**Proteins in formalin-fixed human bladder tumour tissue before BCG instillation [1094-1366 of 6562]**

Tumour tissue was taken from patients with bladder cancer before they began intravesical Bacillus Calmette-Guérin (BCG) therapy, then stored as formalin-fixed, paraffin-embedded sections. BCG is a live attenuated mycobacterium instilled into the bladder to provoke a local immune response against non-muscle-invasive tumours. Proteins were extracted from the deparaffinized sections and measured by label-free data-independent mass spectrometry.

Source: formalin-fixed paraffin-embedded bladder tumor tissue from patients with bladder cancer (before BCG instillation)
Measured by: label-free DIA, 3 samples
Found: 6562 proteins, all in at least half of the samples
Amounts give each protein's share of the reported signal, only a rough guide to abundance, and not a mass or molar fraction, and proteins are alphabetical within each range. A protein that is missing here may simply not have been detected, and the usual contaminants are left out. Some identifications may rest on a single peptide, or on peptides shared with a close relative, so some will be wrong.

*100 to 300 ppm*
Gene	Accession	Description
ABRAXAS2	Q15018	BRISC complex subunit Abraxas 2
ACADM	P11310	Medium-chain specific acyl-CoA dehydrogenase, mitochondrial
ACIN1	Q9UKV3	Apoptotic chromatin condensation inducer in the nucleus
ACOT7	O00154	Cytosolic acyl coenzyme A thioester hydrolase
ADAM10	O14672	Disintegrin and metalloproteinase domain-containing protein 10
AIP	O00170	AH receptor-interacting protein
AK1	P00568	Adenylate kinase isoenzyme 1
AKR1C2	P52895	Aldo-keto reductase family 1 member C2
ALDH2	P05091	Aldehyde dehydrogenase, mitochondrial
ALDH6A1	Q02252	Methylmalonate-semialdehyde/malonate-semialdehyde dehydrogenase [acylating], mitochondrial
ANP32E	Q9BTT0	Acidic leucine-rich nuclear phosphoprotein 32 family member E
AP1B1	Q10567	AP-1 complex subunit beta-1
APOL2	Q9BQE5	Apolipoprotein L2
ARL3	P36405	ADP-ribosylation factor-like protein 3
ARL8B	Q9NVJ2	ADP-ribosylation factor-like protein 8B
ARPC1A	Q92747	Actin-related protein 2/3 complex subunit 1A
ATP6V1A	P38606	V-type proton ATPase catalytic subunit A
ATP6V1E1	P36543	V-type proton ATPase subunit E 1
ATP6V1G1	O75348	V-type proton ATPase subunit G 1
BAIAP2L1	Q9UHR4	BAR/IMD domain-containing adapter protein 2-like 1
BDH1	Q02338	D-beta-hydroxybutyrate dehydrogenase, mitochondrial
BID	P55957	BH3-interacting domain death agonist
BOLA2	Q9H3K6	BolA-like protein 2
CAB39L	Q9H9S4	Calcium-binding protein 39-like
CACYBP	Q9HB71	Calcyclin-binding protein
CALD1	Q05682	Caldesmon
CALU	O43852	Calumenin
CAVIN3	Q969G5	Caveolae-associated protein 3
CD14	P08571	Monocyte differentiation antigen CD14
CDC37	Q16543	Hsp90 co-chaperone Cdc37
CDIPT	O14735	CDP-diacylglycerol--inositol 3-phosphatidyltransferase
CEACAM5	P06731	Cell adhesion molecule CEACAM5
CFH	P08603	Complement factor H
CHCHD3	Q9NX63	MICOS complex subunit MIC19
CLTA	P09496	Clathrin light chain A
CMA1	P23946	Chymase
CNOT1	A5YKK6	CCR4-NOT transcription complex subunit 1
COL12A1	Q99715	Collagen alpha-1(XII) chain
COL3A1	P02461	Collagen alpha-1(III) chain
COPE	O14579	Coatomer subunit epsilon
COPZ1	P61923	Coatomer subunit zeta-1
CORO1C	Q9ULV4	Coronin-1C
CPSF6	Q16630	Cleavage and polyadenylation specificity factor subunit 6
CPSF7	Q8N684	Cleavage and polyadenylation specificity factor subunit 7
CRIP2	P52943	Cysteine-rich protein 2
CRYZ	Q08257	Quinone oxidoreductase
CSNK2A1	P68400	Casein kinase II subunit alpha
CTSC	P53634	Dipeptidyl peptidase 1
CUTA	O60888	Protein CutA
CYB5B	O43169	Cytochrome b5 type B
CYB5R1	Q9UHQ9	NADH-cytochrome b5 reductase 1
CYFIP1	Q7L576	Cytoplasmic FMR1-interacting protein 1
DCTPP1	Q9H773	dCTP pyrophosphatase 1
DDRGK1	Q96HY6	DDRGK domain-containing protein 1
DDX39B	Q13838	Spliceosome RNA helicase DDX39B
DDX42	Q86XP3	ATP-dependent RNA helicase DDX42
DIABLO	Q9NR28	Diablo IAP-binding mitochondrial protein
DLAT	P10515	Dihydrolipoyllysine-residue acetyltransferase component of pyruvate dehydrogenase complex, mitochondrial
DLD	P09622	Dihydrolipoyl dehydrogenase, mitochondrial
DMRT2	Q9Y5R5	Doublesex- and mab-3-related transcription factor 2
DNM1L	O00429	Dynamin-1-like protein
DNPEP	Q9ULA0	Aspartyl aminopeptidase
DPP3	Q9NY33	Dipeptidyl peptidase 3
DPP7	Q9UHL4	Dipeptidyl peptidase 2
DRG1	Q9Y295	Developmentally-regulated GTP-binding protein 1
DUSP23	Q9BVJ7	Dual specificity protein phosphatase 23
ECHDC1	Q9NTX5	Ethylmalonyl-CoA decarboxylase
EEF1A2	Q05639	Elongation factor 1-alpha 2
EHD1	Q9H4M9	EH domain-containing protein 1
EIF2B5	Q13144	Translation initiation factor eIF2B subunit epsilon
EIF3D	O15371	Eukaryotic translation initiation factor 3 subunit D
EIF3M	Q7L2H7	Eukaryotic translation initiation factor 3 subunit M
EIF4A2	Q14240	Eukaryotic initiation factor 4A-II
EIF4E	P06730	Eukaryotic translation initiation factor 4E
EIF4G1	Q04637	Eukaryotic translation initiation factor 4 gamma 1
EML4	Q9HC35	Echinoderm microtubule-associated protein-like 4
EPB41	P11171	Protein 4.1
EPS8L2	Q9H6S3	Epidermal growth factor receptor kinase substrate 8-like protein 2
ERBB2	P04626	Receptor tyrosine-protein kinase erbB-2
ERMP1	Q7Z2K6	Endoplasmic reticulum metallopeptidase 1
F11R	Q9Y624	Junctional adhesion molecule A
FEN1	P39748	Flap endonuclease 1
FERMT3	Q86UX7	Fermitin family homolog 3
FHL1	Q13642	Four and a half LIM domains protein 1
FKBP4	Q02790	Peptidyl-prolyl cis-trans isomerase FKBP4
FLOT1	O75955	Flotillin-1
GALE	Q14376	UDP-glucose 4-epimerase
GALM	Q96C23	Galactose mutarotase
GARS1	P41250	Glycine--tRNA ligase
GIPC1	O14908	PDZ domain-containing protein GIPC1
GNB1	P62873	Guanine nucleotide-binding protein G(I)/G(S)/G(T) subunit beta-1
GPD1L	Q8N335	Glycerol-3-phosphate dehydrogenase 1-like protein
GUSB	P08236	Beta-glucuronidase
HACD3	Q9P035	Very-long-chain (3R)-3-hydroxyacyl-CoA dehydratase 3
HDGFL2	Q7Z4V5	Hepatoma-derived growth factor-related protein 2
HEBP2	Q9Y5Z4	Heme-binding protein 2
HEXA	P06865	Beta-hexosaminidase subunit alpha
HEXB	P07686	Beta-hexosaminidase subunit beta
HLA-DQA2	P01906	HLA class II histocompatibility antigen, DQ alpha 2 chain
HPRT1	P00492	Hypoxanthine-guanine phosphoribosyltransferase
HRG	P04196	Histidine-rich glycoprotein
HSD17B2	P37059	17-beta-hydroxysteroid dehydrogenase type 2
HTRA2	O43464	Serine protease HTRA2, mitochondrial
IGHV3-49	A0A0A0MS15	Immunoglobulin heavy variable 3-49
IGKV2D-29/IGKV2-29	A0A075B6S2	Immunoglobulin kappa variable 2D-29
IGKV3D-20	A0A0C4DH25	Immunoglobulin kappa variable 3D-20
IGLC7	A0M8Q6	Immunoglobulin lambda constant 7
ISOC1	Q96CN7	Isochorismatase domain-containing protein 1
ISYNA1	Q9NPH2	Inositol-3-phosphate synthase 1
ITGA5	P08648	Integrin alpha-5
ITGB2	P05107	Integrin beta-2
ITPA	Q9BY32	Inosine triphosphate pyrophosphatase
JUP	P14923	Junction plakoglobin
KIF5B	P33176	Kinesin-1 heavy chain
KNG1	P01042	Kininogen-1
KPNA6	O60684	Importin subunit alpha-7
LAMB2	P55268	Laminin subunit beta-2
LAMTOR3	Q9UHA4	Ragulator complex protein LAMTOR3
LETM1	O95202	Mitochondrial proton/calcium exchanger protein
LMAN1	P49257	Protein ERGIC-53
LONP1	P36776	Lon protease homolog, mitochondrial
MAGOH	P61326	Protein mago nashi homolog
MAOB	P27338	Amine oxidase [flavin-containing] B
MAPK3	P27361	Mitogen-activated protein kinase 3
MARS1	P56192	Methionine--tRNA ligase, cytoplasmic
MCCC2	Q9HCC0	Methylcrotonoyl-CoA carboxylase beta chain, mitochondrial
MCM2	P49736	DNA replication licensing factor MCM2
MCTS1	Q9ULC4	Malignant T-cell-amplified sequence 1
MLEC	Q14165	Malectin
MOB1A	Q9H8S9	MOB kinase activator 1A
MPST	P25325	3-mercaptopyruvate sulfurtransferase
MRPS23	Q9Y3D9	Small ribosomal subunit protein mS23
MTCH2	Q9Y6C9	Mitochondrial carrier homolog 2
MTDH	Q86UE4	Protein LYRIC
NADK2	Q4G0N4	NAD kinase 2, mitochondrial
NAP1L1	P55209	Nucleosome assembly protein 1-like 1
NAXE	Q8NCW5	NAD(P)H-hydrate epimerase
NCSTN	Q92542	Nicastrin
NDRG1	Q92597	Protein NDRG1
NDUFB11	Q9NX14	NADH dehydrogenase [ubiquinone] 1 beta subcomplex subunit 11, mitochondrial
NDUFB8	O95169	NADH dehydrogenase [ubiquinone] 1 beta subcomplex subunit 8, mitochondrial
NDUFV1	P49821	NADH dehydrogenase [ubiquinone] flavoprotein 1, mitochondrial
NIPSNAP3A	Q9UFN0	Protein NipSnap homolog 3A
NPM3	O75607	Nucleoplasmin-3
NSUN2	Q08J23	RNA cytosine C(5)-methyltransferase NSUN2
NUCB1	Q02818	Nucleobindin-1
OCIAD2	Q56VL3	OCIA domain-containing protein 2
PAFAH1B1	P43034	Platelet-activating factor acetylhydrolase IB subunit beta
PCBD1	P61457	Pterin-4-alpha-carbinolamine dehydratase
PCMT1	P22061	Protein-L-isoaspartate(D-aspartate) O-methyltransferase
PCYOX1	Q9UHG3	Prenylcysteine oxidase 1
PDAP1	Q13442	28 kDa heat- and acid-stable phosphoprotein
PDHB	P11177	Pyruvate dehydrogenase E1 component subunit beta, mitochondrial
PDXDC1	Q6P996	Pyridoxal-dependent decarboxylase domain-containing protein 1
PFN2	P35080	Profilin-2
PGM1	P36871	Phosphoglucomutase-1
PICALM	Q13492	Phosphatidylinositol-binding clathrin assembly protein
PLIN3	O60664	Perilipin-3
PML	P29590	Protein PML
PMVK	Q15126	Phosphomevalonate kinase
PON2	Q15165	Serum paraoxonase/arylesterase 2
POTEI	P0CG38	POTE ankyrin domain family member I
PPL	O60437	Periplakin
PPP1CA	P62136	Serine/threonine-protein phosphatase PP1-alpha catalytic subunit
PRPF4	O43172	U4/U6 small nuclear ribonucleoprotein Prp4
PRPF8	Q6P2Q9	Pre-mRNA-processing-splicing factor 8
PRPSAP1	Q14558	Phosphoribosyl pyrophosphate synthase-associated protein 1
PSMB6	P28072	Proteasome subunit beta type-6
PSMB8	P28062	Proteasome subunit beta type-8
PSMC1	P62191	26S proteasome regulatory subunit 4
PSMC2	P35998	26S proteasome regulatory subunit 7
PSMC4	P43686	26S proteasome regulatory subunit 6B
PSMC5	P62195	26S proteasome regulatory subunit 8
PSMD12	O00232	26S proteasome non-ATPase regulatory subunit 12
PSMD13	Q9UNM6	26S proteasome non-ATPase regulatory subunit 13
PSMD14	O00487	26S proteasome non-ATPase regulatory subunit 14
PTPN1	P18031	Tyrosine-protein phosphatase non-receptor type 1
PTPRC	P08575	Receptor-type tyrosine-protein phosphatase C
PUF60	Q9UHX1	Poly(U)-binding-splicing factor PUF60
QDPR	P09417	Dihydropteridine reductase
RAB25	P57735	Ras-related protein Rab-25
RAB4B	P61018	Ras-related protein Rab-4B
RAB8A	P61006	Ras-related protein Rab-8A
RAC2	P15153	Ras-related C3 botulinum toxin substrate 2
RALB	P11234	Ras-related protein Ral-B
RO60	P10155	RNA-binding protein RO60
RPA1	P27694	Replication protein A 70 kDa DNA-binding subunit
RPL26	P61254	Large ribosomal subunit protein uL24
RPL39/RPL39P5	P62891	Large ribosomal subunit protein eL39
RPL9	P32969	Large ribosomal subunit protein uL6
RPRD1B	Q9NQG5	Regulation of nuclear pre-mRNA domain-containing protein 1B
RPS29	P62273	Small ribosomal subunit protein uS14
RRP1	P56182	Ribosomal RNA processing protein 1 homolog A
S100A16	Q96FQ6	Protein S100-A16
SEC11A	P67812	Signal peptidase complex catalytic subunit SEC11A
SEC24C	P53992	Protein transport protein Sec24C
SH3BGRL3	Q9H299	SH3 domain-binding glutamic acid-rich-like protein 3
SKP1	P63208	S-phase kinase-associated protein 1
SLC3A2	P08195	Amino acid transporter heavy chain SLC3A2
SNAP23	O00161	Synaptosomal-associated protein 23
SNCG	O76070	Gamma-synuclein
SNX2	O60749	Sorting nexin-2
SOD3	P08294	Extracellular superoxide dismutase [Cu-Zn]
SPTBN1	Q01082	Spectrin beta chain, non-erythrocytic 1
SRM	P19623	Spermidine synthase
SRPRB	Q9Y5M8	Signal recognition particle receptor subunit beta
SRSF10	O75494	Serine/arginine-rich splicing factor 10
STK24	Q9Y6E0	Serine/threonine-protein kinase 24
STOML2	Q9UJZ1	Stomatin-like protein 2, mitochondrial
STX7	O15400	Syntaxin-7
SUMF2	Q8NBJ7	Inactive C-alpha-formylglycine-generating enzyme 2
TCEA1	P23193	Transcription elongation factor A protein 1
TFAM	Q00059	Transcription factor A, mitochondrial
THBS1	P07996	Thrombospondin-1
THRAP3	Q9Y2W1	Thyroid hormone receptor-associated protein 3
TMED5	Q9Y3A6	Transmembrane emp24 domain-containing protein 5
TMEM43	Q9BTV4	Transmembrane protein 43
TMX1	Q9H3N1	Thioredoxin-related transmembrane protein 1
TNPO1	Q92973	Transportin-1
TRA2A	Q13595	Transformer-2 protein homolog alpha
TRAP1	Q12931	Heat shock protein 75 kDa, mitochondrial
TRAPPC3	O43617	Trafficking protein particle complex subunit 3
TSN	Q15631	Translin
TSTD1	Q8NFU3	Thiosulfate:glutathione sulfurtransferase
TUBA4A	P68366	Tubulin alpha-4A chain
TUBAL3	A6NHL2	Tubulin alpha chain-like 3
TWF1	Q12792	Twinfilin-1
UBXN1	Q04323	UBX domain-containing protein 1
UCHL3	P15374	Ubiquitin carboxyl-terminal hydrolase isozyme L3
UFL1	O94874	E3 UFM1-protein ligase 1
UMOD	P07911	Uromodulin
UNC45A	Q9H3U1	Protein unc-45 homolog A
XRN2	Q9H0D6	5'-3' exoribonuclease 2

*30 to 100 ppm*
Gene	Protein id	Description
ACOX3	O15254	Peroxisomal acyl-coenzyme A oxidase 3
ATP1B1	P05026	Sodium/potassium-transporting ATPase subunit beta-1
BAG6	P46379	Large proline-rich protein BAG6
BZW1	Q7L1Q6	eIF5-mimic protein 2
CBX3	Q13185	Chromobox protein homolog 3
COLGALT1	Q8NBJ5	Procollagen galactosyltransferase 1
CSTF3	Q12996	Cleavage stimulation factor subunit 3
DERA	Q9Y315	Deoxyribose-phosphate aldolase
EIF3G	O75821	Eukaryotic translation initiation factor 3 subunit G
EML2	O95834	Echinoderm microtubule-associated protein-like 2
FLII	Q13045	Protein flightless-1 homolog
GNPDA1	P46926	Glucosamine-6-phosphate deaminase 1
GNS	P15586	N-acetylglucosamine-6-sulfatase
GSDMB	Q8TAX9	Gasdermin-B
HLA-DRB1	P01911	HLA class II histocompatibility antigen, DRB1 beta chain
HNRNPH3	P31942	Heterogeneous nuclear ribonucleoprotein H3
HSPBP1	Q9NZL4	Hsp70-binding protein 1
MYG1	Q9HB07	MYG1 exonuclease
NASP	P49321	Nuclear autoantigenic sperm protein
NT5E	P21589	5'-nucleotidase
OGDH	Q02218	2-oxoglutarate dehydrogenase complex component E1
PARP1	P09874	Poly [ADP-ribose] polymerase 1
PDCD10	Q9BUL8	Programmed cell death protein 10
PFDN2	Q9UHV9	Prefoldin subunit 2
PLBD1	Q6P4A8	Phospholipase B-like 1
PPIH	O43447	Peptidyl-prolyl cis-trans isomerase H
PPP1R13L	Q8WUF5	RelA-associated inhibitor
PRCP	P42785	Lysosomal Pro-X carboxypeptidase
PSMB2	P49721	Proteasome subunit beta type-2
RAB11FIP1	Q6WKZ4	Rab11 family-interacting protein 1
RNF213	Q63HN8	E3 ubiquitin-protein ligase RNF213
RPAP1	Q9BWH6	RNA polymerase II-associated protein 1
SCRN2	Q96FV2	Secernin-2
SEC61B	P60468	Protein transport protein Sec61 subunit beta
SPCS2	Q15005	Signal peptidase complex subunit 2
STAU1	O95793	Double-stranded RNA-binding protein Staufen homolog 1
SYNGR2	O43760	Synaptogyrin-2
TECR	Q9NZ01	Very-long-chain enoyl-CoA reductase
TKFC	Q3LXA3	Triokinase/FMN cyclase
WFS1	O76024	Wolframin